## PPA2, Inorganic pyrophosphatase 2, mitochondrial in Homo sapiens (entries 1 to 266 of 1066)

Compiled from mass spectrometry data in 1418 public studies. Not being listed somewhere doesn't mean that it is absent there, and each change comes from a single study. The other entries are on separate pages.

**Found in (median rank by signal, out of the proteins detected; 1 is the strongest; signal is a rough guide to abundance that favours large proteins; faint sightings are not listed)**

NIH:OVCAR-3 cells	no. 48 of 4900 (1 study)
KM12C cells	no. 70 of 6800 (1 study)
mammary xenograft tumor (Homo sapiens with Mus musculus)	no. 80 of 8100 (1 study)
KURAMOCHI cells	no. 71 of 5100 (1 study)
KM12SM cells	no. 88 of 6700 (1 study)
OVSAHO cells	no. 95 of 5000 (1 study)
CaOV3 cells	no. 130 of 5000 (1 study)
LP-1 cells	no. 180 of 8100 (1 study)
prostate cancer organoids	no. 190 of 7100 (1 study)
IGROV1 cells	no. 160 of 5200 (1 study)
OPM-2 cells	no. 210 of 8100 (1 study)
NCI-H660 cells	no. 260 of 9500 (1 study)
HCT-15 cells	no. 220 of 5900 (2 studies, 150 to 290)
peripheral blood leukocytes	no. 180 of 4100 (1 study)
ES-2 cells	no. 220 of 4800 (1 study)
occipital artery	no. 210 of 4200 (1 study)
temporal artery	no. 220 of 4200 (1 study)
Calu-3 cells	no. 290 of 7400 (2 studies, 180 to 400)
brain endothelial cells	no. 330 of 8500 (1 study)
N/TERT-1 keratinocytes	no. 300 of 6900 (1 study)
MEL202 R625G-DEG cells	no. 320 of 7900 (1 study)
lung endothelial cells	no. 340 of 8500 (1 study)
kidney endothelial cells	no. 350 of 8500 (1 study)
MCF7 and T47D cells	no. 360 of 7400 (1 study)
leukemic stem/progenitor cells	no. 380 of 7800 (1 study)
cardiac endothelial cells	no. 390 of 8400 (1 study)
retinal pigment epithelium	no. 360 of 7100 (1 study)
intestinal organoid monolayers (Homo sapiens with microbial community)	no. 340 of 6300 (1 study)
Huh7 cells (Homo sapiens with MERS coronavirus)	no. 360 of 6900 (1 study)
liver endothelial cells	no. 400 of 8400 (1 study)
THP-1 cells (Homo sapiens with Semliki Forest virus)	no. 300 of 4900 (1 study)
HEK293 Flp-In cells	no. 400 of 8400 (1 study)
acute myeloid leukemia cells	no. 300 of 4300 (1 study)
blood outgrowth endothelial cells	no. 420 of 8300 (1 study)
liver metastasis	no. 390 of 7000 (1 study)
THP-1 macrophages (Homo sapiens with Vaccinia virus)	no. 400 of 7200 (1 study)
LS1034 cells	no. 430 of 7900 (1 study)
AML cells	no. 370 of 5800 (4 studies, 170 to 1200)
Flp-In 293 cells	no. 430 of 7700 (1 study)
mobilized peripheral blood CD34+ cells	no. 450 of 8300 (1 study)
pericytes	no. 400 of 6500 (1 study)
colorectal cancer organoids	no. 340 of 4600 (4 studies, 330 to 570)
BT-474 cells	no. 390 of 5800 (4 studies, 220 to 570)
293T cells (Homo sapiens with Severe acute respiratory syndrome coronavirus 2)	no. 450 of 7600 (1 study)
enteroids	no. 410 of 6300 (1 study)
memory T cells	no. 390 of 5500 (1 study)
pancreatic cancer cell lines	no. 310 of 3500 (1 study)
right atrium	no. 380 of 5200 (2 studies, 310 to 450)
NCI-H929 cells	no. 490 of 8500 (1 study)
JHOC-5 cells	no. 440 of 6900 (2 studies, 430 to 460)
NCI-H292 cells	no. 240 of 2000 (1 study)
left atrium	no. 390 of 5300 (1 study)
liver spheroids	no. 340 of 3700 (2 studies, 330 to 340)
mammary epithelial and breast cancer cell lines	no. 360 of 4300 (1 study)
MDA-MB-415 cells	no. 350 of 4000 (1 study)
intestinal epithelial cell monolayers	no. 410 of 5500 (1 study)
MEG-01 cells	no. 480 of 7300 (2 studies, 320 to 640)
NUGC-4 cells	no. 270 of 2300 (1 study)
LPS141 cells	no. 460 of 6600 (1 study)
QH cells	no. 340 of 3500 (1 study)
endometrium	no. 360 of 4000 (1 study)
pericytes (Homo sapiens with Severe acute respiratory syndrome coronavirus 2)	no. 460 of 6500 (1 study)
ovarian tumor	no. 500 of 7300 (3 studies, 450 to 1700)
AML blasts	no. 440 of 5800 (2 studies, 330 to 560)
MM6 cells	no. 450 of 5900 (1 study)
jejunal enterocytes	no. 460 of 6200 (1 study)
Kasumi-1 cells	no. 420 of 5000 (2 studies, 410 to 420)
choroid plexus organoids	no. 480 of 6300 (1 study)
EGI-1 cells	no. 460 of 5800 (1 study)
femoral artery	no. 360 of 3600 (1 study)
Hep3B2.1-7 cells	no. 500 of 6600 (1 study)
KM12L4a cells	no. 460 of 5600 (1 study)
iPSC-derived cardiomyocyte differentiation culture	no. 410 of 4400 (1 study)
intrahepatic cholangiocarcinoma cell lines	no. 320 of 2700 (1 study)
LNCaP cells	no. 440 of 5000 (8 studies, middle half 180 to 580)
naive T cells	no. 460 of 5400 (1 study)
Mono-Mac-6 cells	no. 490 of 6000 (1 study)
HCC1937 cells	no. 400 of 4100 (1 study)
proximal tubular epithelial cells	no. 510 of 6400 (1 study)
pericytes (Homo sapiens with Human immunodeficiency virus 1 with Severe acute respiratory syndrome coronavirus 2)	no. 510 of 6500 (1 study)
BLM cells	no. 560 of 7700 (1 study)
PeTa cells	no. 390 of 3700 (1 study)
SK-BR-3 cells	no. 480 of 5600 (3 studies, 190 to 750)
right ventricle myocardium	no. 340 of 2600 (1 study)
prostate cancer cells	no. 550 of 7100 (3 studies, 300 to 870)
ME-1 cells	no. 500 of 5800 (1 study)
induced hepatocytes	no. 510 of 5900 (1 study)
limbal epithelial stem cells	no. 430 of 4100 (1 study)
MCF7-TR cells	no. 240 of 1300 (1 study)
VCaP cells	no. 530 of 6300 (2 studies, 500 to 560)
CD4+CCR6+ T cells	no. 480 of 5000 (1 study)
colon goblet cells	no. 560 of 6800 (1 study)
CHLA-266 cells	no. 360 of 2700 (1 study)
Huh7 cells	no. 580 of 7300 (10 studies, middle half 360 to 960)
WaGa cells (Homo sapiens with Merkel cell polyomavirus)	no. 440 of 4200 (1 study)
HGEK-16 gingival keratinocytes (Homo sapiens with Aggregatibacter aphrophilus with Aggregatibacter actinomycetemcomitans)	no. 400 of 3300 (1 study)
HBLAK cells	no. 340 of 2400 (1 study)
ML-2 cells	no. 530 of 5800 (1 study)
SNU-C5 cells (Homo sapiens with Escherichia coli)	no. 660 of 9100 (1 study)
HGEK-16 gingival keratinocytes	no. 390 of 3100 (1 study)
valve interstitial cells	no. 610 of 7600 (1 study)
Calu-3 cells (Homo sapiens with Severe acute respiratory syndrome coronavirus 2)	no. 610 of 7400 (4 studies, 180 to 1100)
PL-21 cells	no. 530 of 5700 (1 study)
colorectal adenoma	no. 510 of 5200 (2 studies, 480 to 540)
SNU-C5 cells	no. 630 of 8000 (1 study)
skin tumor	no. 580 of 6500 (1 study)
kidney tubular epithelial cells	no. 690 of 9200 (1 study)
lymphoma cell lines	no. 690 of 9100 (1 study)
DKFZ-BT66 cells	no. 550 of 5700 (1 study)
Mast97 cells	no. 680 of 8700 (1 study)
MCF10A cells	no. 490 of 4500 (10 studies, middle half 440 to 710)
adipose tissue mast cells	no. 400 of 3000 (1 study)
left ventricle	no. 520 of 5000 (5 studies, 380 to 1400)
anterior lens capsule	no. 540 of 5500 (1 study)
A2780 cells	no. 570 of 6100 (4 studies, 70 to 1100)
ovarian clear cell carcinoma cells	no. 580 of 6100 (1 study)
peripheral blood AML blasts	no. 550 of 5500 (1 study)
peripheral blood leukemia cells	no. 560 of 5600 (3 studies, 530 to 600)
kidney cortex	no. 510 of 4600 (2 studies, 370 to 640)
HGEK-16 gingival keratinocytes (Homo sapiens with Aggregatibacter aphrophilus)	no. 430 of 3300 (1 study)
trophoblast stem cells	no. 540 of 5200 (2 studies, 510 to 560)
EOL-1 cells	no. 570 of 5900 (1 study)
fibroblasts (Homo sapiens with Human betaherpesvirus 5)	no. 620 of 6900 (1 study)
left ventricle myocardium	no. 390 of 2700 (3 studies, 340 to 890)
MFM223 and MDA-MB-231 cells	no. 630 of 6900 (1 study)
iPSC-derived neural stem cells (Homo sapiens with Zika virus)	no. 300 of 1500 (1 study)
AMO-1 cells	no. 560 of 5300 (1 study)
HGEK-16 gingival keratinocytes (Homo sapiens with Aggregatibacter actinomycetemcomitans)	no. 440 of 3300 (1 study)
cultured cancer cells	no. 710 of 8300 (1 study)
MAST109 cells	no. 730 of 8700 (1 study)
iPSC-derived myoblasts	no. 590 of 5700 (1 study)
prostate tumor orthograft (Homo sapiens with Mus musculus)	no. 420 of 3000 (1 study)
chronic lymphocytic leukemia cells	no. 480 of 3800 (3 studies, 470 to 1300)
RERF-LC-KJ cells	no. 450 of 3300 (1 study)
ABC-1 cells	no. 450 of 3300 (1 study)
CD34+ bone marrow cells	no. 510 of 4100 (1 study)
bone marrow	no. 490 of 3800 (2 studies, 420 to 570)
MKL-1 cells (Homo sapiens with Merkel cell polyomavirus)	no. 500 of 3900 (1 study)
primary hepatocytes	no. 560 of 4900 (3 studies, 490 to 710)
H441 cells	no. 700 of 7600 (3 studies, 640 to 1000)
T47D cells	no. 530 of 4300 (8 studies, middle half 410 to 630)
organotypic epidermis	no. 660 of 6700 (1 study)
liver	no. 560 of 4700 (21 studies, middle half 500 to 790)
neural stem cells	no. 750 of 8400 (2 studies, 580 to 910)
LS180 cells	no. 850 of 11000 (1 study)
cultured breast cell line	no. 680 of 6900 (1 study)
22Rv1 cells	no. 590 of 5100 (9 studies, middle half 350 to 780)
UPMM2 cells	no. 450 of 3000 (1 study)
transplanted colon organoids	no. 560 of 4700 (1 study)
KCNR cells	no. 770 of 8700 (1 study)
Huh7 cells (Homo sapiens with SARS coronavirus)	no. 670 of 6500 (1 study)
differentiated neurons	no. 470 of 3200 (1 study)
iPSC-derived microglia	no. 580 of 4800 (4 studies, 550 to 880)
pancreatic neuroendocrine neoplasm	no. 700 of 7000 (1 study)
NUGC cells	no. 400 of 2200 (1 study)
skin mast cells	no. 450 of 2900 (1 study)
iPSC-derived astrocytes	no. 700 of 6800 (4 studies, 390 to 1100)
dermal microvascular endothelial cells	no. 690 of 6700 (2 studies, 460 to 930)
adrenal medulla	no. 420 of 2400 (1 study)
HMy2.C1R cells	no. 750 of 7700 (1 study)
jejunal enteroids	no. 700 of 6700 (1 study)
imBMEP-A cells	no. 510 of 3500 (1 study)
conventional CD4+ T cells	no. 470 of 3000 (1 study)
thyroid gland	no. 560 of 4100 (2 studies, 250 to 860)
ileum	no. 520 of 3500 (1 study)
MV4-11 cells	no. 710 of 6700 (5 studies, 380 to 1300)
UPMM3 cells	no. 500 of 3200 (1 study)
hepatocytes	no. 520 of 3500 (7 studies, 380 to 660)
OVCAR-3 cells	no. 750 of 7300 (3 studies, 530 to 930)
A549-hACE2 cells	no. 720 of 6700 (1 study)
heart left ventricle	no. 490 of 3100 (5 studies, 420 to 860)
jejunal mucosa	no. 700 of 6400 (1 study)
aortic valve	no. 550 of 3800 (1 study)
T2 cells	no. 610 of 4700 (1 study)
alveolar type 2 epithelial cells	no. 450 of 2600 (1 study)
2-cell embryo	no. 690 of 6100 (1 study)
myocardium	no. 480 of 2800 (1 study)
craniopharyngioma	no. 540 of 3600 (1 study)
Huh7 cells (Homo sapiens with Severe acute respiratory syndrome coronavirus 2)	no. 690 of 5900 (2 studies, 300 to 1100)
OKF6/TERT1 cells	no. 580 of 4100 (1 study)
colon mucosa	no. 560 of 3700 (4 studies, 470 to 790)
OE19 cells	no. 520 of 3200 (1 study)
aortic endothelial cells	no. 720 of 6100 (2 studies, 400 to 1000)
293T cells	no. 680 of 5400 (2 studies, 400 to 950)
pancreatic duct-like organoids	no. 670 of 5200 (2 studies, 420 to 910)
HEL cells	no. 690 of 5500 (1 study)
right atrial appendage	no. 580 of 3900 (1 study)
kidney	no. 490 of 2700 (10 studies, middle half 280 to 570)
retina	no. 600 of 4100 (2 studies, 500 to 700)
DKFZ-BT40 cells	no. 710 of 5600 (1 study)
iPSC-derived retinal pigment epithelium	no. 820 of 7600 (1 study)
THP-1 cells	no. 630 of 4400 (18 studies, middle half 500 to 790)
KBM-7 cells	no. 820 of 7500 (1 study)
THP-1 macrophages	no. 600 of 4000 (10 studies, middle half 500 to 810)
BT-549 cells	no. 730 of 5900 (4 studies, 470 to 1300)
CD34+ hematopoietic stem/progenitor cells	no. 800 of 7000 (1 study)
A549-hACE2 cells (Homo sapiens with Severe acute respiratory syndrome coronavirus 2)	no. 780 of 6700 (1 study)
granulosa cells	no. 610 of 4000 (4 studies, 340 to 1000)
diffuse intrinsic pontine glioma cells	no. 490 of 2600 (1 study)
gastric cancer cell lines	no. 830 of 7500 (1 study)
differentiated neural progenitor cells	no. 740 of 5900 (1 study)
HepaRG cells	no. 460 of 2200 (3 studies, 340 to 500)
hepatocyte-like cells	no. 550 of 3300 (1 study)
tumor-associated macrophages	no. 660 of 4700 (2 studies, 450 to 870)
PLB-985 cells	no. 750 of 5900 (1 study)
PC-3 cells	no. 740 of 5800 (10 studies, middle half 530 to 850)
air-liquid interface bronchial epithelial cultures (Homo sapiens with Rhinovirus C)	no. 430 of 1900 (1 study)
lymphoblastoid cells	no. 590 of 3600 (2 studies, 580 to 600)
glioma stem cells	no. 830 of 7000 (3 studies, 820 to 1300)
MOLM-13 cells	no. 690 of 4800 (4 studies, 560 to 1300)
hepatocyte spheroids	no. 560 of 3200 (3 studies, 390 to 600)
AsPC-1 cells	no. 630 of 4000 (3 studies, 600 to 670)
GP2d cells	no. 780 of 6200 (1 study)
iPSC-derived neural stem cells (Homo sapiens with Dengue virus)	no. 390 of 1500 (1 study)
naive B cells	no. 580 of 3300 (2 studies, 420 to 730)
A549 cells (Homo sapiens with Influenza A virus)	no. 850 of 7100 (4 studies, 560 to 920)
germinal vesicle oocytes	no. 790 of 6000 (1 study)
NALM-6 cells	no. 920 of 8100 (1 study)
MCF7 cells	no. 660 of 4200 (36 studies, middle half 440 to 900)
HAP1 cells	no. 850 of 7000 (12 studies, middle half 490 to 1600)
iPSC-derived astrocytes (Homo sapiens with JC polyomavirus)	no. 890 of 7600 (1 study)
HLE-B3 cells	no. 690 of 4600 (1 study)
SD-1 cells	no. 770 of 5700 (1 study)
SW620 cells	no. 830 of 6700 (4 studies, 190 to 1500)
bladder cancer cell lines	no. 710 of 4900 (1 study)
low-grade serous ovarian carcinoma cell lines	no. 750 of 5500 (1 study)
pancreatic islets	no. 700 of 4700 (3 studies, 560 to 700)
monocytes (Homo sapiens with Zika virus)	no. 550 of 2800 (1 study)
BT-20 cells	no. 800 of 6000 (2 studies, 630 to 960)
LM3 cells	no. 750 of 5300 (1 study)
JJN-3 cells	no. 950 of 8400 (1 study)
skin organoid epidermis	no. 880 of 7100 (1 study)
OCI-AML5 cells	no. 810 of 5900 (1 study)
glioblastoma stem cells	no. 570 of 2900 (2 studies, 520 to 620)
monocyte-derived macrophages	no. 660 of 3900 (10 studies, middle half 560 to 760)
KG-1a cells	no. 820 of 6000 (1 study)
blastocyst	no. 810 of 5800 (1 study)
cancer cell lines	no. 890 of 6900 (2 studies, 400 to 1400)
bronchial epithelial cells	no. 720 of 4600 (2 studies, 630 to 810)
U1 cells (Homo sapiens with Human immunodeficiency virus 1)	no. 860 of 6400 (1 study)
LUHMES cells	no. 730 of 4700 (2 studies, 400 to 1100)
regulatory T cells	no. 600 of 3100 (1 study)
urinary bladder	no. 590 of 3100 (2 studies, 150 to 1000)
HT-29 cells	no. 910 of 7100 (6 studies, 410 to 1100)
CD4+ CAR-T cells	no. 780 of 5100 (1 study)
HCC827 cells	no. 730 of 4500 (2 studies, 390 to 1100)
MM.1S cells	no. 820 of 5600 (8 studies, middle half 680 to 920)
HBEC3-KT cells	no. 750 of 4600 (1 study)
pancreatic β-like cell spheroids	no. 540 of 2400 (1 study)
ventricular zone	no. 560 of 2600 (1 study)
bone marrow plasma cells	no. 780 of 4900 (2 studies, 510 to 1000)
SU-DIPGXIII cells	no. 570 of 2600 (1 study)
tumor interstitial fluid	no. 530 of 2200 (1 study)
induced regulatory T cells	no. 660 of 3500 (1 study)
exocrine pancreas	no. 850 of 5800 (2 studies, 810 to 890)
hTERT RPE-1 cells	no. 940 of 7100 (3 studies, 910 to 1100)
BT40 cells	no. 770 of 4600 (1 study)
SK-OV-3 cells	no. 710 of 3900 (5 studies, 210 to 1300)
MKN45 cells	no. 560 of 2400 (1 study)
iPSC-derived cardiac cells	no. 940 of 6800 (1 study)
LS174T cells	no. 780 of 4700 (2 studies, 640 to 920)
colon organoids	no. 660 of 3300 (3 studies, 560 to 790)
A-498 cells	no. 840 of 5300 (2 studies, 780 to 900)
1BR3-hTERT cells	no. 980 of 7400 (1 study)
SIG-M5 cells	no. 880 of 5800 (1 study)
MKN cells	no. 540 of 2200 (1 study)